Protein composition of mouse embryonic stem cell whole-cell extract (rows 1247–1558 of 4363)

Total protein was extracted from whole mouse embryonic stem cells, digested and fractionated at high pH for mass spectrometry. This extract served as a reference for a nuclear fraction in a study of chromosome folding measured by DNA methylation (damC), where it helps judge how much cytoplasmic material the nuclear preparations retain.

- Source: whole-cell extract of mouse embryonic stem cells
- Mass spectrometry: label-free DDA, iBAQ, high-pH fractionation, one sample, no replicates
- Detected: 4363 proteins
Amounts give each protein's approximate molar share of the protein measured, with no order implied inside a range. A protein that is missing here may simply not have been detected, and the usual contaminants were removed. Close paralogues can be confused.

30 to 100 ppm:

| gene name | accession | name |
| --- | --- | --- |
| Aarsd1 | Q3THG9 | Alanyl-tRNA editing protein Aarsd1 |
| Acot7 | Q91V12 | Cytosolic acyl coenzyme A thioester hydrolase |
| Ankrd54 | Q91WK7 | Ankyrin repeat domain-containing protein 54 |
| Ap2s1 | P62743 | AP-2 complex subunit sigma |
| Arnt | P53762 | Aryl hydrocarbon receptor nuclear translocator |
| Atad1 | Q9D5T0 | Outer mitochondrial transmembrane helix translocase |
| Cdca8 | Q8BHX3 | Borealin |
| Chchd3 | Q9CRB9 | MICOS complex subunit Mic19 |
| Chmp4b | Q9D8B3 | Charged multivesicular body protein 4b |
| Cnot9 | Q9JKY0 | CCR4-NOT transcription complex subunit 9 |
| Commd9 | Q8K2Q0 | COMM domain-containing protein 9 |
| Cops5 | O35864 | COP9 signalosome complex subunit 5 |
| Cox5b | P19536 | Cytochrome c oxidase subunit 5B, mitochondrial |
| Csrp1 | P97315 | Cysteine and glycine-rich protein 1 |
| Degs1 | O09005 | Sphingolipid delta(4)-desaturase DES1 |
| Dnajc19 | Q9CQV7 | Mitochondrial import inner membrane translocase subunit TIM14 |
| Fundc2 | Q9D6K8 | FUN14 domain-containing protein 2 |
| Gars1 | Q9CZD3 | Glycine--tRNA ligase |
| Hnrnph3 | D3YWT1 | Heterogeneous nuclear ribonucleoprotein H3 |
| Hspb8 | Q9JK92 | Heat shock protein beta-8 |
| Lrpprc | Q6PB66 | Leucine-rich PPR motif-containing protein, mitochondrial |
| Mettl1 | Q9Z120 | tRNA (guanine-N(7)-)-methyltransferase |
| Mrpl33 | Q9CQP0 | Large ribosomal subunit protein bL33m |
| Mrpl43 | Q99N89 | Large ribosomal subunit protein mL43 |
| Mt2 | P02798 | Metallothionein-2 |
| Mtfr1l | Q9CWE0 | Mitochondrial fission regulator 1-like |
| Nelfe | P19426 | Negative elongation factor E |
| Nup153 | E9Q3G8 | Nuclear pore complex protein Nup153 |
| Pdcd11 | Q6NS46 | Protein RRP5 homolog |
| Pdia4 | P08003 | Protein disulfide-isomerase A4 |
| Pdia6 | Q922R8 | Protein disulfide-isomerase A6 |
| Pes1 | Q9EQ61 | Pescadillo homolog |
| Pmm2 | Q9Z2M7 | Phosphomannomutase 2 |
| Pycard | Q9EPB4 | Apoptosis-associated speck-like protein containing a CARD |
| Rbm26 | Q6NZN0 | RNA-binding protein 26 |
| Rbm28 | Q8CGC6 | RNA-binding protein 28 |
| Rbpms2 | Q8VC52 | RNA-binding protein with multiple splicing 2 |
| Rexo2 | Q9D8S4 | Oligoribonuclease, mitochondrial |
| Rpp30 | O88796 | Ribonuclease P protein subunit p30 |
| Sart3 | Q9JLI8 | Spliceosome associated factor 3, U4/U6 recycling protein |
| Sdcbp | O08992 | Syntenin-1 |
| Srrt | Q99MR6 | Serrate RNA effector molecule homolog |
| Tnfaip8 | Q921Z5 | Tumor necrosis factor alpha-induced protein 8 |
| Tpd52l2 | Q9CYZ2 | Tumor protein D54 |
| Tsg101 | Q61187 | Tumor susceptibility gene 101 protein |
| Uba3 | Q8C878 | NEDD8-activating enzyme E1 catalytic subunit |
| Uqcrb | Q9D855 | Cytochrome b-c1 complex subunit 7 |
| Uqcrc1 | Q9CZ13 | Cytochrome b-c1 complex subunit 1, mitochondrial |
| Utp14a | Q640M1 | U3 small nucleolar RNA-associated protein 14 homolog A |
| Vcf1 | A2A6P4 | VCP nuclear cofactor family member 1 |
| Ypel5 | P62700 | Protein yippee-like 5 |

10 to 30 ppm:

| symbol | accession | protein |
| --- | --- | --- |
| Abracl | Q4KML4 | Costars family protein ABRACL |
| Abt1 | Q9QYL7 | Activator of basal transcription 1 |
| Acaa1a/Acaa1b | Q921H8 | 3-ketoacyl-CoA thiolase A, peroxisomal |
| Acad9 | Q8JZN5 | Complex I assembly factor ACAD9, mitochondrial |
| Acat1 | Q8QZT1 | Acetyl-CoA acetyltransferase, mitochondrial |
| Acbd7 | Q9D258 | Acyl-CoA-binding domain-containing protein 7 |
| Actr5 | Q80US4 | Actin-related protein 5 |
| Acyp1 | P56376 | Acylphosphatase-1 |
| Adprs | Q8CG72 | ADP-ribosylhydrolase ARH3 |
| Agps | Q8C0I1 | Alkyldihydroxyacetonephosphate synthase, peroxisomal |
| Akap12 | Q9WTQ5 | A-kinase anchor protein 12 |
| Alg2 | Q9DBE8 | Alpha-1,3/1,6-mannosyltransferase ALG2 |
| Alkbh5 | Q3TSG4 | RNA demethylase ALKBH5 |
| Ampd2 | Q9DBT5 | AMP deaminase 2 |
| Ap1m1 | P35585 | AP-1 complex subunit mu-1 |
| Ap2b1 | Q9DBG3 | AP-2 complex subunit beta |
| Arcn1 | Q5XJY5 | Coatomer subunit delta |
| Arf6 | P62331 | ADP-ribosylation factor 6 |
| Arfgap2 | Q99K28 | ADP-ribosylation factor GTPase-activating protein 2 |
| Arpc2 | Q9CVB6 | Actin-related protein 2/3 complex subunit 2 |
| Atp6v1b2 | P62814 | V-type proton ATPase subunit B, brain isoform |
| Atp6v1c1 | Q9Z1G3 | V-type proton ATPase subunit C 1 |
| Atp6v1d | P57746 | V-type proton ATPase subunit D |
| Atxn10 | P28658 | Ataxin-10 |
| Aurkb | O70126 | Aurora kinase B |
| Bcas2 | Q9D287 | Pre-mRNA-splicing factor SPF27 |
| Bckdha | P50136 | 2-oxoisovalerate dehydrogenase subunit alpha, mitochondrial |
| Bckdhb | Q6P3A8 | 2-oxoisovalerate dehydrogenase subunit beta, mitochondrial |
| Bpnt1 | Q9Z0S1 | 3'(2'),5'-bisphosphate nucleotidase 1 |
| Cat | P24270 | Catalase |
| Cbll1 | Q9JIY2 | E3 ubiquitin-protein ligase Hakai |
| Ccdc12 | Q8R344 | Coiled-coil domain-containing protein 12 |
| Ccdc97 | Q9DBT3 | Coiled-coil domain-containing protein 97 |
| Cenpv | Q9CXS4 | Centromere protein V |
| Cfdp1 | O88271 | Craniofacial development protein 1 |
| Chd4 | Q6PDQ2 | Chromodomain-helicase-DNA-binding protein 4 |
| Cherp | Q8CGZ0 | Calcium homeostasis endoplasmic reticulum protein |
| Clint1 | Q99KN9 | Clathrin interactor 1 |
| Cnn2 | Q08093 | Calponin-2 |
| Cnot10 | Q8BH15 | CCR4-NOT transcription complex subunit 10 |
| Cnot3 | Q8K0V4 | CCR4-NOT transcription complex subunit 3 |
| Coa3 | Q9D2R6 | Cytochrome c oxidase assembly factor 3 homolog, mitochondrial |
| Commd10 | Q8JZY2 | COMM domain-containing protein 10 |
| Copb1 | Q9JIF7 | Coatomer subunit beta |
| Copg1 | Q9QZE5 | Coatomer subunit gamma-1 |
| Cops2 | P61202 | COP9 signalosome complex subunit 2 |
| Cox7a2l | Q61387 | Cytochrome c oxidase subunit 7A2-like, mitochondrial |
| Cpped1 | Q8BFS6 | Serine/threonine-protein phosphatase CPPED1 |
| Cpsf6 | Q6NVF9 | Cleavage and polyadenylation specificity factor subunit 6 |
| Cpsf7 | Q8BTV2 | Cleavage and polyadenylation specificity factor subunit 7 |
| Creb1 | Q01147 | Cyclic AMP-responsive element-binding protein 1 |
| Csde1 | Q91W50 | Cold shock domain-containing protein E1 |
| Csnk2b | P67871 | Casein kinase II subunit beta |
| Ctcf | Q61164 | Transcriptional repressor CTCF |
| Ctnnb1 | Q02248 | Catenin beta-1 |
| Ctnnd1 | P30999 | Catenin delta-1 |
| Cttn | Q60598 | Src substrate cortactin |
| Cul4b | A2A432 | Cullin-4B |
| Cyrib | Q921M7 | CYFIP-related Rac1 interactor B |
| Dbt | P53395 | Lipoamide acyltransferase component of branched-chain alpha-keto acid dehydrogenase complex, mitochondrial |
| Dcakd | Q8BHC4 | Dephospho-CoA kinase domain-containing protein |
| Dctpp1 | Q9QY93 | dCTP pyrophosphatase 1 |
| Ddt | O35215 | D-dopachrome decarboxylase |
| Ddx39b | Q9Z1N5 | Spliceosome RNA helicase Ddx39b |
| Dhx15 | O35286 | ATP-dependent RNA helicase DHX15 |
| Dimt1 | Q9D0D4 | Dimethyladenosine transferase |
| Dkc1 | Q9ESX5 | H/ACA ribonucleoprotein complex subunit DKC1 |
| Dld | O08749 | Dihydrolipoyl dehydrogenase, mitochondrial |
| Dnaaf10 | Q8BGF3 | Dynein axonemal assembly factor 10 |
| Dnajb1 | Q9QYJ3 | DnaJ homolog subfamily B member 1 |
| Dnajc17 | Q91WT4 | DnaJ homolog subfamily C member 17 |
| Dnajc9 | Q91WN1 | DnaJ homolog subfamily C member 9 |
| Dph6 | Q9CQ28 | Diphthine--ammonia ligase |
| Dppa3 | Q8QZY3 | Developmental pluripotency-associated protein 3 |
| Dpysl3 | Q62188 | Dihydropyrimidinase-related protein 3 |
| Dtd1 | Q9DD18 | D-aminoacyl-tRNA deacylase 1 |
| Dus3l | Q91XI1 | tRNA-dihydrouridine(47) synthase [NAD(P)(+)]-like |
| Dync1i2 | O88487 | Cytoplasmic dynein 1 intermediate chain 2 |
| Echs1 | Q8BH95 | Enoyl-CoA hydratase, mitochondrial |
| Eci1 | P42125 | Enoyl-CoA delta isomerase 1, mitochondrial |
| Eif2s1 | Q6ZWX6 | Eukaryotic translation initiation factor 2 subunit 1 |
| Eif3b | Q8JZQ9 | Eukaryotic translation initiation factor 3 subunit B |
| Eif4g2 | Q62448 | Eukaryotic translation initiation factor 4 gamma 2 |
| Ercc6l | Q8BHK9 | DNA excision repair protein ERCC-6-like |
| Esf1 | Q3V1V3 | ESF1 homolog |
| Fam107b | Q3TGF2 | Protein FAM107B |
| Fam133b | Q9CVI2 | Protein FAM133B |
| Fkbp5 | Q64378 | Peptidyl-prolyl cis-trans isomerase FKBP5 |
| Flna | Q8BTM8 | Filamin-A |
| Fnta | Q61239 | Protein farnesyltransferase/geranylgeranyltransferase type-1 subunit alpha |
| Gcat | O88986 | 2-amino-3-ketobutyrate coenzyme A ligase, mitochondrial |
| Get3 | O54984 | ATPase GET3 |
| Gigyf2 | Q6Y7W8 | GRB10-interacting GYF protein 2 |
| Glyr1 | Q922P9 | Cytokine-like nuclear factor N-PAC |
| Gng2 | P63213 | Guanine nucleotide-binding protein G(I)/G(S)/G(O) subunit gamma-2 |
| Gnl3 | Q8CI11 | Guanine nucleotide-binding protein-like 3 |
| Grhpr | Q91Z53 | Glyoxylate reductase/hydroxypyruvate reductase |
| Grn | P28798 | Progranulin |
| Gss | P51855 | Glutathione synthetase |
| Hadh | Q61425 | Hydroxyacyl-coenzyme A dehydrogenase, mitochondrial |
| Hadhb | Q99JY0 | Trifunctional enzyme subunit beta, mitochondrial |
| Haus2 | Q9CQS9 | HAUS augmin-like complex subunit 2 |
| Haus8 | Q99L00 | HAUS augmin-like complex subunit 8 |
| Hexb | P20060 | Beta-hexosaminidase subunit beta |
| Hint2 | Q9D0S9 | Adenosine 5'-monophosphoramidase HINT2 |
| Hk2 | O08528 | Hexokinase-2 |
| Hmga2 | P52927 | High mobility group protein HMGI-C |
| Hmox2 | O70252 | Heme oxygenase 2 |
| Hnrnpll | Q921F4 | Heterogeneous nuclear ribonucleoprotein L-like |
| Hnrnpul2 | Q00PI9 | Heterogeneous nuclear ribonucleoprotein U-like protein 2 |
| Hpf1 | Q8CFE2 | Histone PARylation factor 1 |
| Hsd17b12 | O70503 | Very-long-chain 3-oxoacyl-CoA reductase |
| Hyou1 | Q9JKR6 | Hypoxia up-regulated protein 1 |
| Idh1 | O88844 | Isocitrate dehydrogenase [NADP] cytoplasmic |
| Idh3b | Q91VA7 | Isocitrate dehydrogenase |
| Ik | Q9Z1M8 | Protein Red |
| Immt | Q8CAQ8 | MICOS complex subunit Mic60 |
| Incenp | Q9WU62 | Inner centromere protein |
| Ino80e | A0A0U1RQ91 | INO80 complex subunit E |
| Ipo4 | Q8VI75 | Importin-4 |
| Kif2c | Q922S8 | Kinesin-like protein KIF2C |
| Klhdc4 | Q921I2 | Kelch domain-containing protein 4 |
| Knstrn | Q9D9Z1 | Small kinetochore-associated protein |
| Krr1 | Q8BGA5 | KRR1 small subunit processome component homolog |
| Lars1 | Q8BMJ2 | Leucine--tRNA ligase, cytoplasmic |
| Lig1 | P37913 | DNA ligase 1 |
| Lztfl1 | Q9JHQ5 | Leucine zipper transcription factor-like protein 1 |
| Matr3 | Q8K310 | Matrin-3 |
| Med29 | Q9DB91 | Mediator of RNA polymerase II transcription subunit 29 |
| Med31 | Q9CXU1 | Mediator of RNA polymerase II transcription subunit 31 |
| Mgmt | P26187 | Methylated-DNA--protein-cysteine methyltransferase |
| Mrpl21 | Q9D1N9 | Large ribosomal subunit protein bL21m |
| Mrpl39 | Q9JKF7 | Large ribosomal subunit protein mL39 |
| Mrpl46 | Q9EQI8 | Large ribosomal subunit protein mL46 |
| Mrpl47 | Q8K2Y7 | Large ribosomal subunit protein uL29m |
| Mrpl52 | Q9D0Y8 | Large ribosomal subunit protein mL52 |
| Mrpl53 | Q9D1H8 | Large ribosomal subunit protein mL53 |
| Mta1 | E9PX23 | Metastasis associated 1 |
| Mvd | Q99JF5 | Diphosphomevalonate decarboxylase |
| Myef2 | Q8C854 | Myelin expression factor 2 |
| Naa15 | Q80UM3 | N-alpha-acetyltransferase 15, NatA auxiliary subunit |
| Naa25 | Q8BWZ3 | N-alpha-acetyltransferase 25, NatB auxiliary subunit |
| Nae1 | Q8VBW6 | NEDD8-activating enzyme E1 regulatory subunit |
| Ndufb6 | Q3UIU2 | NADH dehydrogenase [ubiquinone] 1 beta subcomplex subunit 6 |
| Ndufb7 | Q9CR61 | NADH dehydrogenase [ubiquinone] 1 beta subcomplex subunit 7 |
| Ndufs1 | Q91VD9 | NADH-ubiquinone oxidoreductase 75 kDa subunit, mitochondrial |
| Nfyb | P63139 | Nuclear transcription factor Y subunit beta |
| Nfyc | P70353 | Nuclear transcription factor Y subunit gamma |
| Nle1 | Q8VEJ4 | Notchless protein homolog 1 |
| Noc4l | Q8BHY2 | Nucleolar complex protein 4 homolog |
| Nop16 | Q9CPT5 | Nucleolar protein 16 |
| Npepps | Q11011 | Puromycin-sensitive aminopeptidase |
| Npl | Q9DCJ9 | N-acetylneuraminate lyase |
| Ntmt1 | Q8R2U4 | N-terminal Xaa-Pro-Lys N-methyltransferase 1 |
| Ntpcr | Q9CQA9 | Cancer-related nucleoside-triphosphatase homolog |
| Nubp1 | Q9R060 | Cytosolic Fe-S cluster assembly factor NUBP1 |
| Nudcd3 | Q8R1N4 | NudC domain-containing protein 3 |
| Nup93 | Q8BJ71 | Nuclear pore complex protein Nup93 |
| Nxf1 | Q99JX7 | Nuclear RNA export factor 1 |
| Orc6 | Q66JV6 | Origin recognition complex subunit 6 |
| Pak2 | Q8CIN4 | Serine/threonine-protein kinase PAK 2 |
| Pcgf6 | Q99NA9 | Polycomb group RING finger protein 6 |
| Pdxdc1 | Q99K01 | Pyridoxal-dependent decarboxylase domain-containing protein 1 |
| Pecr | Q99MZ7 | Peroxisomal trans-2-enoyl-CoA reductase |
| Peg10 | Q7TN75 | Retrotransposon-derived protein PEG10 |
| Pex5 | O09012 | Peroxisomal targeting signal 1 receptor |
| Pfas | Q5SUR0 | Phosphoribosylformylglycinamidine synthase |
| Phf23 | Q8BSN5 | PHD finger protein 23 |
| Phlda3 | Q9WV95 | Pleckstrin homology-like domain family A member 3 |
| Pin4 | Q9CWW6 | Peptidyl-prolyl cis-trans isomerase NIMA-interacting 4 |
| Pip4k2b | Q80XI4 | Phosphatidylinositol 5-phosphate 4-kinase type-2 beta |
| Plp2 | Q9R1Q7 | Proteolipid protein 2 |
| Plrg1 | Q922V4 | Pleiotropic regulator 1 |
| Pnkd | Q69ZP3 | Probable thioesterase PNKD |
| Pnpo | Q91XF0 | Pyridoxine-5'-phosphate oxidase |
| Polr2d | Q9D7M8 | DNA-directed RNA polymerase II subunit RPB4 |
| Polr2f | P61219 | DNA-directed RNA polymerases I, II, and III subunit RPABC2 |
| Pom121 | Q8K3Z9 | Nuclear envelope pore membrane protein POM 121 |
| Ppp1r10 | Q80W00 | Serine/threonine-protein phosphatase 1 regulatory subunit 10 |
| Ppp3cb | P48453 | Serine/threonine-protein phosphatase 2B catalytic subunit beta isoform |
| Ppp4r2 | Q0VGB7 | Serine/threonine-protein phosphatase 4 regulatory subunit 2 |
| Ppwd1 | Q8CEC6 | Peptidylprolyl isomerase domain and WD repeat-containing protein 1 |
| Prim1 | P20664 | DNA primase small subunit |
| Prmt5 | Q8CIG8 | Protein arginine N-methyltransferase 5 |
| Prpf3 | Q922U1 | U4/U6 small nuclear ribonucleoprotein Prp3 |
| Prpf8 | Q99PV0 | Pre-mRNA-processing-splicing factor 8 |
| Prxl2b | Q9DB60 | Prostamide/prostaglandin F synthase |
| Psmb5 | O55234 | Proteasome subunit beta type-5 |
| Psmd3 | P14685 | 26S proteasome non-ATPase regulatory subunit 3 |
| Pum3 | Q8BKS9 | Pumilio homolog 3 |
| Pycr1 | Q922W5 | Pyrroline-5-carboxylate reductase 1, mitochondrial |
| Rap1b | Q99JI6 | Ras-related protein Rap-1b |
| Rbbp9 | O88851 | Serine hydrolase RBBP9 |
| Rbm14 | Q8C2Q3 | RNA-binding protein 14 |
| Rbpj | P31266 | Recombining binding protein suppressor of hairless |
| Rcl1 | Q9JJT0 | RNA 3'-terminal phosphate cyclase-like protein |
| Rdx | P26043 | Radixin |
| Retreg3 | Q9CQV4 | Reticulophagy regulator 3 |
| Rnf181 | Q9CY62 | E3 ubiquitin-protein ligase RNF181 |
| Rrp1b | Q91YK2 | Ribosomal RNA processing protein 1 homolog B |
| Rrp9 | Q91WM3 | U3 small nucleolar RNA-interacting protein 2 |
| Rsl24d1 | Q99L28 | Probable ribosome biogenesis protein RLP24 |
| Scaf8 | Q6DID3 | SR-related and CTD-associated factor 8 |
| Sdf2l1 | Q9ESP1 | Stromal cell-derived factor 2-like protein 1 |
| Sec31a | Q3UPL0 | Protein transport protein Sec31A |
| Sf3a1 | Q8K4Z5 | Splicing factor 3A subunit 1 |
| Sf3a2 | Q62203 | Splicing factor 3A subunit 2 |
| Shfl | Q8CAK3 | Shiftless antiviral inhibitor of ribosomal frameshifting protein homolog |
| Sinhcaf | Q8C8M1 | SIN3-HDAC complex-associated factor |
| Slc16a1 | P53986 | Monocarboxylate transporter 1 |
| Slc25a13 | Q9QXX4 | Electrogenic aspartate/glutamate antiporter SLC25A13, mitochondrial |
| Slc2a3 | P32037 | Solute carrier family 2, facilitated glucose transporter member 3 |
| Slc3a2 | P10852 | Amino acid transporter heavy chain SLC3A2 |
| Sltm | Q8CH25 | SAFB-like transcription modulator |
| Snrnp40 | Q6PE01 | U5 small nuclear ribonucleoprotein 40 kDa protein |
| Snrnp70 | Q62376 | U1 small nuclear ribonucleoprotein 70 kDa |
| Snx2 | Q9CWK8 | Sorting nexin-2 |
| Sox15 | P43267 | Transcription factor SOX-15 |
| Sp1 | O89090 | Transcription factor Sp1 |
| Spry4 | Q9WTP2 | Protein sprouty homolog 4 |
| Srp68 | Q8BMA6 | Signal recognition particle subunit SRP68 |
| Srsf9 | Q9D0B0 | Serine/arginine-rich splicing factor 9 |
| Ssna1 | Q9JJ94 | Microtubule nucleation factor SSNA1 |
| Stoml2 | Q99JB2 | Stomatin-like protein 2, mitochondrial |
| Suclg2 | Q9Z2I8 | Succinate--CoA ligase [GDP-forming] subunit beta, mitochondrial |
| Tacc3 | Q9JJ11 | Transforming acidic coiled-coil-containing protein 3 |
| Tbl3 | Q8C4J7 | Transducin beta-like protein 3 |
| Tcea3 | P23881 | Transcription elongation factor A protein 3 |
| Tcof1 | O08784 | Treacle protein |
| Tdp2 | Q9JJX7 | Tyrosyl-DNA phosphodiesterase 2 |
| Thoc7 | Q7TMY4 | THO complex subunit 7 homolog |
| Tk1 | P04184 | Thymidine kinase, cytosolic |
| Tma7 | Q8K003 | Translation machinery-associated protein 7 |
| Top1 | Q04750 | DNA topoisomerase 1 |
| Trmt61a | Q80XC2 | tRNA (adenine(58)-N(1))-methyltransferase catalytic subunit TRMT61A |
| Tubb2b | Q9CWF2 | Tubulin beta-2B chain |
| Txlng | Q8BHN1 | Gamma-taxilin |
| Txndc9 | Q9CQ79 | Thioredoxin domain-containing protein 9 |
| Ube2g1 | P62254 | Ubiquitin-conjugating enzyme E2 G1 |
| Ube2r2 | Q6ZWZ2 | Ubiquitin-conjugating enzyme E2 R2 |
| Ube2s | Q921J4 | Ubiquitin-conjugating enzyme E2 S |
| Ubl7 | Q91W67 | Ubiquitin-like protein 7 |
| Ubtf | P25976 | Nucleolar transcription factor 1 |
| Uqcc6 | Q8BTC1 | Ubiquinol-cytochrome c reductase complex assembly factor 6 |
| Urod | P70697 | Uroporphyrinogen decarboxylase |
| Usp14 | Q9JMA1 | Ubiquitin carboxyl-terminal hydrolase 14 |
| Usp15 | Q8R5H1 | Ubiquitin carboxyl-terminal hydrolase 15 |
| Utp23 | Q9CX11 | rRNA-processing protein UTP23 homolog |
| Vac14 | Q80WQ2 | Protein VAC14 homolog |
| Vps35 | Q9EQH3 | Vacuolar protein sorting-associated protein 35 |
| Vps37c | Q8R105 | Vacuolar protein sorting-associated protein 37C |
| Vps4a | Q8VEJ9 | Vacuolar protein sorting-associated protein 4A |
| Wtap | Q9ER69 | Pre-mRNA-splicing regulator WTAP |
| Xpo1 | Q6P5F9 | Exportin-1 |
| Xpo5 | Q924C1 | Exportin-5 |
| Zbed5 | B2RPU8 | SCAN domain containing 3 |
| Zc3h11a | Q6NZF1 | Zinc finger CCCH domain-containing protein 11A |
| Zfp57 | Q8C6P8 | Zinc finger protein 57 |
| Zfp740 | D3Z4S9 | Zinc finger protein 740 |
| Znf706 | Q9D115 | Zinc finger protein 706 |
| Znhit1 | Q8R331 | Zinc finger HIT domain-containing protein 1 |